Title: Proteome changes in CYLD-mutant mouse embryonic fibroblasts after 3 days of Yamanaka-factor reprogramming (rows 1–261 of 2091)

Mouse embryonic fibroblasts homozygous for the Cyld Δ9 allele, which yields a CYLD lacking deubiquitinase activity, were transduced with doxycycline-inducible Oct4, Sox2, Klf4 and c-Myc. They were compared before doxycycline and as hand-picked early colonies on day 3. CYLD loss reduces reprogramming efficiency and slows the early mesenchymal-to-epithelial transition.

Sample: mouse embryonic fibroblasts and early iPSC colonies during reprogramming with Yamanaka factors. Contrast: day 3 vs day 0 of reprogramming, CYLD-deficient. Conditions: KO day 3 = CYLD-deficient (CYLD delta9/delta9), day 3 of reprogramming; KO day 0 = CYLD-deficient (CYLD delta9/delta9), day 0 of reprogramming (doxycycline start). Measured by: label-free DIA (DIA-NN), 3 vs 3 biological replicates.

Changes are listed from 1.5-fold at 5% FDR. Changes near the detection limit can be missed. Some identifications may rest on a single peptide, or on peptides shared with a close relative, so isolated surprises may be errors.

Of 6375 proteins compared, 1059 were higher and 1032 lower in “KO day 3” than in “KO day 0”.

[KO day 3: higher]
POU domain, class 5, transcription factor 1 (Pou5f1): 66x, 3/3 agree, q=4e-05; Transcription factor SOX-2 (Sox2/Sox21): 39x, 3/3 agree, q=3e-05; Protein-glutamine gamma-glutamyltransferase 2 (Tgm2): 24x, 3/3 agree, q=6e-07; Krueppel-like factor 4 (Klf4): 17x, 3/3 agree, q=7e-06; Adenylate kinase 4, mitochondrial (Ak4): 15x, 3/3 agree, q=7e-06; 4-hydroxyphenylpyruvate dioxygenase-like protein (Hpdl): 12x, 3/3 agree, q=7e-06; Stathmin-2 (Stmn2): 9.2x, 3/3 agree, q=3e-05; Proline dehydrogenase 1, mitochondrial (Prodh): 8.8x, 3/3 agree, q=1e-05; Ubiquitin carboxyl-terminal hydrolase isozyme L3 (Uchl3): 8.7x, 3/3 agree, q=5e-05; Eukaryotic elongation factor 2 kinase (Eef2k): 8.2x, 3/3 agree, q=0.0008; Fas apoptotic inhibitory molecule 1 (Faim): 7x, 3/3 agree, q=0.001; ATP-dependent translocase ABCB1 (Abcb1a): 6.2x, 3/3 agree, q=0.0002; Ribonuclease P protein subunit p14 (Rpp14): 5.9x, 3/3 agree, q=0.0003; Endothelial cell-specific chemotaxis regulator (Ecscr): 5.7x, 3/3 agree, q=0.002; Killer cell lectin-like receptor subfamily G member 2 (Klrg2): 5.6x, 3/3 agree, q=0.0002; Hyaluronan synthase 1 (Has1): 5.4x, 3/3 agree, q=0.0005; NEDD8 ultimate buster 1 (Nub1): 5.4x, 3/3 agree, q=5e-06; CYFIP-related Rac1 interactor A (Cyria): 5.3x, 3/3 agree, q=5e-05; DNA (cytosine-5)-methyltransferase 3A (Dnmt3a): 5.3x, 3/3 agree, q=7e-06; tRNA-specific adenosine deaminase 2 (Adat2): 5.2x, 3/3 agree, q=3e-05; Synaptogyrin-2 (Syngr2): 5.2x, 3/3 agree, q=0.0004; Zinc-regulated GTPase metalloprotein activator 1 (Zng1): 5x, 3/3 agree, q=0.0006; Double-stranded RNA-specific editase 1 (Adarb1): 4.9x, 3/3 agree, q=0.007; Kelch-like ECH-associated protein 1 (Keap1): 4.9x, 3/3 agree, q=0.009; Amidophosphoribosyltransferase (Ppat): 4.9x, 3/3 agree, q=1e-05; CDGSH iron-sulfur domain-containing protein 3, mitochondrial (Cisd3): 4.8x, 3/3 agree, q=1e-05; Aminoacylase-1 (Acy1): 4.8x, 3/3 agree, q=3e-05; Serine hydroxymethyltransferase, cytosolic (Shmt1): 4.6x, 3/3 agree, q=5e-05; Pyridoxine-5'-phosphate oxidase (Pnpo): 4.6x, 3/3 agree, q=2e-05.
Fumarylacetoacetase (Fah): 4.5x, 3/3 agree, q=3e-05; Gamma-glutamyl hydrolase (Ggh): 4.4x, 3/3 agree, q=5e-05; Protein PBDC1 (Pbdc1): 4.4x, 3/3 agree, q=0.0002; Protein-lysine N-trimethyltransferase SMYD5 (Smyd5): 4.2x, 3/3 agree, q=1e-05; ADP-ribosylation factor-binding protein GGA2 (Gga2): 4.2x, 3/3 agree, q=4e-05; Macrophage migration inhibitory factor (Mif): 4.2x, 3/3 agree, q=0.0003; Calcium/calmodulin-dependent protein kinase type 1D (Camk1d): 4.1x, 3/3 agree, q=0.0001; Mitochondrial amidoxime reducing component 2 (Mtarc2): 4.1x, 3/3 agree, q=3e-05; Protein KTI12 homolog (Kti12): 4x, 3/3 agree, q=3e-05; Folylpolyglutamate synthase, mitochondrial (Fpgs): 3.8x, 3/3 agree, q=0.0003; Annexin A8 (Anxa8): 3.7x, 3/3 agree, q=0.003; NHS-like protein 3 (Nhsl3): 3.7x, 3/3 agree, q=0.0003; Tetratricopeptide repeat protein 27 (Ttc27): 3.7x, 3/3 agree, q=0.002; 5'-nucleotidase domain-containing protein 3 (Nt5dc3): 3.7x, 3/3 agree, q=5e-05; Oxysterol-binding protein-related protein 2 (Osbpl2): 3.6x, 3/3 agree, q=0.002; Tumor necrosis factor receptor superfamily member 5 (Cd40): 3.6x, 3/3 agree, q=0.03; Forkhead box protein P4 (Foxp4): 3.5x, 3/3 agree, q=0.0009; Activator of 90 kDa heat shock protein ATPase homolog 2 (Ahsa2): 3.5x, 3/3 agree, q=0.0004; Origin recognition complex subunit 5 (Orc5): 3.5x, 3/3 agree, q=0.001; Thiosulfate sulfurtransferase (Tst): 3.5x, 3/3 agree, q=3e-05; Carbonyl reductase [NADPH] 3 (Cbr3): 3.4x, 3/3 agree, q=0.0003; Huntingtin-interacting protein K (Hypk): 3.4x, 3/3 agree, q=0.0003; Trans-L-3-hydroxyproline dehydratase (L3hypdh): 3.4x, 3/3 agree, q=7e-05; Sodium-dependent lysophosphatidylcholine symporter 1 (Mfsd2a): 3.4x, 3/3 agree, q=0.004; Cleavage stimulation factor subunit 2 (Cstf2): 3.4x, 3/3 agree, q=0.0003; Beta-arrestin-1 (Arrb1): 3.3x, 3/3 agree, q=0.0002; Serine/threonine-protein kinase TAO3 (Taok3): 3.3x, 3/3 agree, q=0.0009; Monocarboxylate transporter 1 (Slc16a1): 3.3x, 3/3 agree, q=2e-05; ATP-dependent 6-phosphofructokinase, platelet type (Pfkp): 3.3x, 3/3 agree, q=1e-05.
UDP-GalNAc:beta-1,3-N-acetylgalactosaminyltransferase 1 (B3galnt1): 3.3x, 3/3 agree, q=0.04; Junctional adhesion molecule A (F11r): 3.3x, 3/3 agree, q=4e-05; Kinesin-like protein KIF3A (Kif3a/Kif3b): 3.3x, 3/3 agree, q=0.0004; HIG1 domain family member 1A, mitochondrial (Higd1a): 3.3x, 3/3 agree, q=0.01; Arf-GAP with Rho-GAP domain, ANK repeat and PH domain-containing protein 1 (Arap1): 3.3x, 3/3 agree, q=1e-05; Myogenesis-regulating glycosidase (Myorg): 3.2x, 3/3 agree, q=0.002; Protein FAM83H (Fam83h): 3.2x, 3/3 agree, q=0.002; Ephrin type-B receptor 6 (Ephb6/Ephb3): 3.2x, 3/3 agree, q=0.005; Coxsackievirus and adenovirus receptor homolog (Cxadr): 3.2x, 3/3 agree, q=4e-05; Adhesion G protein-coupled receptor E5 (Adgre5): 3.2x, 3/3 agree, q=0.0002; Cadherin-3 (Cdh3): 3.2x, 3/3 agree, q=0.003; Clustered mitochondria protein homolog (Cluh): 3.2x, 3/3 agree, q=0.0002; Angio-associated migratory protein (Aamp): 3.2x, 3/3 agree, q=2e-05; Signal transducer and activator of transcription 5A (Stat5a/Stat5b): 3.2x, 3/3 agree, q=0.0001; Glycerol-3-phosphate dehydrogenase 1-like protein (Gpd1l): 3.2x, 3/3 agree, q=0.0006; tRNA (32-2'-O)-methyltransferase regulator THADA (Thada): 3.2x, 3/3 agree, q=0.0002; Galectin-9 (Lgals9): 3.1x, 3/3 agree, q=0.001; BolA-like protein 2 (Bola2): 3.1x, 3/3 agree, q=3e-05; Bromo adjacent homology domain-containing 1 protein (Bahd1): 3.1x, 3/3 agree, q=0.002; Glutathione S-transferase Mu 1 (Gstm1/Gstm2/Gstm5): 3.1x, 3/3 agree, q=5e-05; Stathmin (Stmn1/Stmn2): 3x, 3/3 agree, q=0.0001; Transmembrane protein 87B (Tmem87b): 3x, 3/3 agree, q=0.0007; Inhibitor of Bruton tyrosine kinase (Ibtk): 3x, 3/3 agree, q=0.003; Peptidyl-prolyl cis-trans isomerase D (Ppid): 3x, 3/3 agree, q=5e-05; Desmoplakin (Dsp): 3x, 3/3 agree, q=0.01; Chromodomain-helicase-DNA-binding protein 1-like (Chd1l): 3x, 3/3 agree, q=0.001; ATP-dependent 6-phosphofructokinase, liver type (Pfkl): 3x, 3/3 agree, q=8e-05; F-box only protein 22 (Fbxo22): 3x, 3/3 agree, q=0.001; Leucine carboxyl methyltransferase 1 (Lcmt1): 3x, 3/3 agree, q=0.003.
ADP-sugar pyrophosphatase (Nudt5): 3x, 3/3 agree, q=0.0001; Proteasome assembly chaperone 3 (Psmg3): 3x, 3/3 agree, q=7e-05; Translation initiation factor eIF2B subunit beta (Eif2b2): 3x, 3/3 agree, q=0.001; Elongator complex protein 2 (Elp2): 3x, 3/3 agree, q=9e-05; POU domain, class 2, transcription factor 1 (Pou2f1): 3x, 3/3 agree, q=0.0007; Pseudouridylate synthase RPUSD2 (Rpusd2): 3x, 3/3 agree, q=0.002; Phosphoserine phosphatase (Psph): 2.9x, 3/3 agree, q=0.0003; BAR/IMD domain-containing adapter protein 2 (Baiap2): 2.9x, 3/3 agree, q=0.0002; Charged multivesicular body protein 1B1 (Chmp1b1/Chmp1b2): 2.9x, 3/3 agree, q=0.0003; Xaa-Pro dipeptidase (Pepd): 2.9x, 3/3 agree, q=7e-05; Large ribosomal subunit protein bL12m (Mrpl12): 2.9x, 3/3 agree, q=0.0008; ATP-dependent RNA helicase DHX33 (Dhx33): 2.9x, 3/3 agree, q=7e-05; Caskin-2 (Caskin2): 2.9x, 3/3 agree, q=0.002; Dual specificity mitogen-activated protein kinase kinase 3 (Map2k3): 2.9x, 3/3 agree, q=7e-05.

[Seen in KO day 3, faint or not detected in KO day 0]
Podocalyxin (Podxl): 3/3 replicates; Cell adhesion molecule 3 (Cadm3): 3/3 replicates; Cytochrome P450, family 4, subfamily f, polypeptide 39 (Cyp4f39): 3/3 replicates; Myc proto-oncogene protein (Myc): 3/3 replicates; L-threonine 3-dehydrogenase, mitochondrial (Tdh): 3/3 replicates; Lipoprotein lipase (Lpl): 3/3 replicates; Carboxypeptidase M (Cpm): 3/3 replicates; Methionine synthase (Mtr): 3/3 replicates; Ubiquitin-conjugating enzyme E2 D1 (Ube2d1): 3/3 replicates; Band 4.1-like protein 5 (Epb41l5): 3/3 replicates; Thioredoxin reductase 3 (Txnrd3): 3/3 replicates; Retrotransposon-derived protein PEG10 (Peg10): 3/3 replicates; Inactive serine protease 35 (Prss35): 3/3 replicates.
Methionine synthase reductase (Mtrr): 3/3 replicates; RNA-binding protein Nova-2 (Nova2): 3/3 replicates; PGAP2-interacting protein (Cwh43): 3/3 replicates; Rho-related GTP-binding protein RhoF (Rhof): 3/3 replicates; Heat shock factor protein 1 (Hsf1): 3/3 replicates; Tubulin polymerization-promoting protein family member 3 (Tppp3): 3/3 replicates; Palmitoyltransferase ZDHHC23 (Zdhhc23): 3/3 replicates; TOM1-like protein 1 (Tom1l1): 3/3 replicates; von Hippel-Lindau disease tumor suppressor (Vhl): 3/3 replicates; STE20/SPS1-related proline-alanine-rich protein kinase (Stk39): 3/3 replicates; Chemerin-like receptor 1 (Cmklr1): 3/3 replicates; Death-associated protein kinase 1 (Dapk1): 3/3 replicates; Adhesion G-protein coupled receptor G1 (Adgrg1): 3/3 replicates.
Hippocalcin-like protein 1 (Hpcal1): 3/3 replicates; Neuronal pentraxin-1 (Nptx1): 3/3 replicates; Carbonic anhydrase 12 (Ca12): 3/3 replicates; Teneurin-4 (Tenm4): 3/3 replicates; Putative protein-lysine deacylase ABHD14B (Abhd14b): 3/3 replicates; Protein FAM118B (Fam118b): 3/3 replicates; Cytochrome P450 2S1 (Cyp2s1): 3/3 replicates; N-lysine methyltransferase SETD6 (Setd6): 3/3 replicates; Methyltransferase-like 26 (Mettl26): 3/3 replicates; 6-phosphogluconolactonase (Pgls): 3/3 replicates; Phosphatidylinositol 3,4,5-trisphosphate-dependent Rac exchanger 1 protein (Prex1): 3/3 replicates; Ubiquitin carboxyl-terminal hydrolase 45 (Usp45): 3/3 replicates; Programmed cell death protein 4 (Pdcd4): 3/3 replicates.
POU domain, class 4, transcription factor 2 (Pou4f2): 3/3 replicates; Protein unc-119 homolog B (Unc119b): 3/3 replicates; ADP-ribosylation factor-like protein 5B (Arl5b): 3/3 replicates; Retrotransposon-like protein 1 (Rtl1): 3/3 replicates; Cyclin-dependent kinase 18 (Cdk18): 3/3 replicates; U7 snRNA-associated Sm-like protein LSm11 (Lsm11): 3/3 replicates; Galectin-related protein (Lgalsl): 3/3 replicates; Cytosolic iron-sulfur assembly component 2B (Ciao2b): 3/3 replicates; Costars family protein ABRACL (Abracl): 3/3 replicates; Cadherin-1 (Cdh1): 3/3 replicates.

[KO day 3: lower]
UV radiation resistance-associated protein (Uvrag): 13x, 3/3 agree, q=2e-05; CCN family member 2 (Ccn2): 10x, 3/3 agree, q=3e-05; Macrophage colony-stimulating factor 1 (Csf1): 8.6x, 2/2 agree, q=0.0005; Protocadherin 7 (Pcdh7): 7.9x, 3/3 agree, q=2e-05; Transmembrane protein 176A (Tmem176a): 7.4x, 3/3 agree, q=0.0002; Membrane progesterone receptor epsilon (Paqr9): 6.9x, 2/2 agree, q=0.0006; Activin receptor type-1 (Acvr1): 6.8x, 3/3 agree, q=5e-05; Cytochrome c oxidase assembly protein COX20, mitochondrial (Cox20): 6.7x, 3/3 agree, q=5e-05; Filamin A-interacting protein 1-like (Filip1l): 6.5x, 3/3 agree, q=1e-05; Leucine-rich repeat transmembrane protein FLRT2 (Flrt2): 6.4x, 3/3 agree, q=9e-06; Collagen alpha-2(XI) chain (Col11a2): 6.4x, 3/3 agree, q=7e-05; Tissue factor (F3): 6.3x, 3/3 agree, q=5e-05; Chondroitin sulfate proteoglycan 4 (Cspg4): 6.2x, 3/3 agree, q=5e-06; Plasminogen activator inhibitor 1 (Serpine1): 6.1x, 3/3 agree, q=7e-05; Leiomodin-1 (Lmod1): 6x, 3/3 agree, q=7e-05.
Thrombospondin-1 (Thbs1): 6x, 3/3 agree, q=0.0002; Kinesin-like protein KIF21A (Kif21a): 6x, 3/3 agree, q=0.0002; CCN family member 1 (Ccn1): 5.9x, 3/3 agree, q=7e-06; Prostaglandin G/H synthase 2 (Ptgs2): 5.8x, 3/3 agree, q=7e-06; Caveolae-associated protein 2 (Cavin2): 5.6x, 3/3 agree, q=5e-06; Protocadherin gamma subfamily A, 7 (Pcdhga10): 5.6x, 3/3 agree, q=2e-05; Protein delta homolog 1 (Dlk1): 5.6x, 3/3 agree, q=0.005; Collagen alpha-1(XI) chain (Col11a1): 5.5x, 3/3 agree, q=0.0001; Urokinase-type plasminogen activator (Plau): 5.4x, 3/3 agree, q=2e-05; High mobility group protein HMGI-C (Hmga2): 5.4x, 3/3 agree, q=3e-06; Protein Shroom4 (Shroom4): 5.4x, 3/3 agree, q=0.0002; Protein-lysine 6-oxidase (Lox): 5.3x, 3/3 agree, q=3e-05; Pleckstrin homology-like domain family B member 2 (Phldb2): 5.3x, 3/3 agree, q=9e-06; DIS3-like exonuclease 2 (Dis3l2): 5.2x, 3/3 agree, q=0.001; Hydroxyacylglutathione hydrolase, mitochondrial (Hagh): 5.2x, 2/2 agree, q=5e-05.
Proteinase-activated receptor 1 (F2r): 5.1x, 3/3 agree, q=3e-05; Smoothelin (Smtn): 5x, 3/3 agree, q=2e-05; Protein PIMREG (Pimreg): 4.9x, 2/2 agree, q=0.003; Ras GTPase-activating protein 4 (Rasa4): 4.9x, 3/3 agree, q=3e-05; Myosin regulatory light polypeptide 9 (Myl9): 4.9x, 3/3 agree, q=0.0001; Coiled-coil domain-containing protein 102A (Ccdc102a): 4.9x, 3/3 agree, q=7e-05; Netrin receptor UNC5B (Unc5b): 4.6x, 3/3 agree, q=0.0001; Tropomyosin alpha-1 chain (Tpm1/Tpm2): 4.5x, 3/3 agree, q=0.0001; LIM domain only 7 (Lmo7): 4.5x, 3/3 agree, q=9e-06; Lysyl oxidase homolog 3 (Loxl3): 4.5x, 3/3 agree, q=0.0002; Beta-sarcoglycan (Sgcb): 4.5x, 3/3 agree, q=0.0001; Tropomyosin alpha-3 chain (Tpm3/Tpm1/Tpm2): 4.5x, 3/3 agree, q=0.0005; Peptidyl-glycine alpha-amidating monooxygenase (Pam): 4.4x, 2/2 agree, q=0.02; Prostaglandin E synthase (Ptges): 4.4x, 3/3 agree, q=1e-05; Vascular cell adhesion protein 1 (Vcam1): 4.3x, 3/3 agree, q=5e-06.
Twisted gastrulation protein homolog 1 (Twsg1): 4.2x, 3/3 agree, q=0.0002; Myosin regulatory light chain 12B (Myl12b): 4.2x, 3/3 agree, q=3e-05; Keratin, type II cytoskeletal 7 (Krt7): 4.2x, 2/2 agree, q=0.003; Transmembrane protein 176B (Tmem176b): 4.2x, 3/3 agree, q=0.0001; Tropomyosin beta chain (Tpm2): 4.2x, 3/3 agree, q=0.0004; Polypeptide N-acetylgalactosaminyltransferase 18 (Galnt18): 4.2x, 3/3 agree, q=0.0007; Beta-1,3-galactosyl-O-glycosyl-glycoprotein beta-1,6-N-acetylglucosaminyltransferase (Gcnt1): 4.1x, 3/3 agree, q=7e-05; Junctophilin-2 (Jph2): 4x, 2/2 agree, q=0.006; Sodium/potassium-transporting ATPase subunit beta-1 (Atp1b1): 4x, 3/3 agree, q=7e-06; Caldesmon 1 (Cald1): 4x, 3/3 agree, q=7e-05; Podoplanin (Pdpn): 4x, 3/3 agree, q=1e-05; Osteopontin (Spp1): 4x, 3/3 agree, q=0.02; LIM and calponin homology domains-containing protein 1 (Limch1): 3.9x, 3/3 agree, q=0.04; Neurofilament heavy polypeptide (Nefh/Vim/Des): 3.9x, 3/3 agree, q=5e-05; Cytospin-A (Specc1l): 3.9x, 3/3 agree, q=3e-05.
EGF-containing fibulin-like extracellular matrix protein 1 (Efemp1): 3.9x, 3/3 agree, q=0.0001; Collagen alpha-1(V) chain (Col5a1): 3.8x, 3/3 agree, q=0.0004; CD166 antigen (Alcam): 3.8x, 3/3 agree, q=1e-05; Ataxin-1 (Atxn1): 3.8x, 3/3 agree, q=0.0008; Myosin-11 (Myh11/Myh9): 3.8x, 3/3 agree, q=3e-05; LHFPL tetraspan subfamily member 6 protein (Lhfpl6): 3.7x, 3/3 agree, q=0.001; Sorbin and SH3 domain-containing protein 1 (Sorbs1): 3.7x, 3/3 agree, q=3e-05; Inactive tyrosine-protein kinase PEAK1 (Peak1): 3.7x, 3/3 agree, q=9e-06; Col4a5 protein (Col4a5): 3.7x, 3/3 agree, q=0.0005; Intracellular hyaluronan-binding protein 4 (Habp4): 3.7x, 2/2 agree, q=0.05; Scavenger receptor class F member 2 (Scarf2): 3.6x, 3/3 agree, q=0.0001; Golgi-associated kinase 1B (Gask1b): 3.6x, 3/3 agree, q=0.001; Myosin phosphatase Rho-interacting protein (Mprip): 3.6x, 3/3 agree, q=5e-05; Disabled homolog 2 (Dab2): 3.6x, 3/3 agree, q=0.0002; Vimentin (Vim): 3.6x, 3/3 agree, q=0.0001.
CCN family member 4 (Ccn4): 3.6x, 3/3 agree, q=0.001; Murinoglobulin-1 (Mug1): 3.6x, 3/3 agree, q=6e-05; Probable G-protein coupled receptor 149 (Gpr149): 3.5x, 2/2 agree, q=0.002; Mitogen-activated protein kinase 13 (Mapk13): 3.5x, 3/3 agree, q=0.0005; Annexin A2 (Anxa2): 3.5x, 3/3 agree, q=7e-06; Integrin beta-1 (Itgb1): 3.5x, 3/3 agree, q=8e-05; Rho-related GTP-binding protein RhoJ (Rhoj): 3.5x, 3/3 agree, q=5e-05; Dystroglycan 1 (Dag1): 3.5x, 3/3 agree, q=0.0003; Biotinidase (Btd): 3.4x, 2/2 agree, q=0.02; Nexilin (Nexn): 3.4x, 3/3 agree, q=0.0004; Delta-sarcoglycan (Sgcd): 3.4x, 3/3 agree, q=4e-05; Pro-cathepsin H (Ctsh): 3.4x, 3/3 agree, q=0.0005; Collagen alpha-1(II) chain (Col2a1): 3.4x, 3/3 agree, q=0.003; Actin-binding LIM protein 1 (Ablim1): 3.4x, 3/3 agree, q=0.0005; Collagen alpha-1(XII) chain (Col12a1): 3.4x, 3/3 agree, q=0.0003.
Tyrosine-protein kinase receptor UFO (Axl): 3.4x, 3/3 agree, q=0.0001; Furin (Furin): 3.4x, 3/3 agree, q=0.0002; MICAL-like protein 2 (Micall2): 3.4x, 3/3 agree, q=6e-05; Annexin A1 (Anxa1): 3.4x, 3/3 agree, q=0.0001; Pre-B-cell leukemia transcription factor 1 (Pbx1): 3.3x, 3/3 agree, q=0.0007; Vascular endothelial growth factor receptor 2 (Kdr): 3.3x, 3/3 agree, q=0.0006; Protein PRRC2B (Prrc2b): 3.3x, 3/3 agree, q=0.0002; Cadherin-11 (Cdh11): 3.3x, 3/3 agree, q=5e-05; Homeobox protein Hox-C6 (Hoxc6): 3.3x, 3/3 agree, q=0.001; Integrin alpha-11 (Itga11): 3.3x, 3/3 agree, q=7e-05; Cytokine receptor-like factor 1 (Crlf1): 3.3x, 3/3 agree, q=5e-05.

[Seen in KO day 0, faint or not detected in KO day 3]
Mitotic interactor and substrate of PLK1 (Misp): 3/3 replicates; Transforming growth factor beta activator LRRC32 (Lrrc32): 3/3 replicates; Plexin-B1 (Plxnb1): 3/3 replicates; Neutral ceramidase (Asah2): 3/3 replicates; Ubl carboxyl-terminal hydrolase 18 (Usp18): 3/3 replicates; DnaJ homolog subfamily B member 14 (Dnajb14): 3/3 replicates; Protocadherin-19 (Pcdh19): 3/3 replicates; Protein sprouty homolog 2 (Spry2): 3/3 replicates; LysM and putative peptidoglycan-binding domain-containing protein 3 (Lysmd3): 3/3 replicates; Midkine (Mdk): 3/3 replicates.

Oct4, Sox2, Klf4 and Myc rise or appear, largely from the induced transgenes. Podocalyxin and EPB41L5 appear in the colonies. CCN2, tissue factor, PAI-1, thrombospondin-1, HMGA2 and DLK1 fall as fibroblast programs are shut down.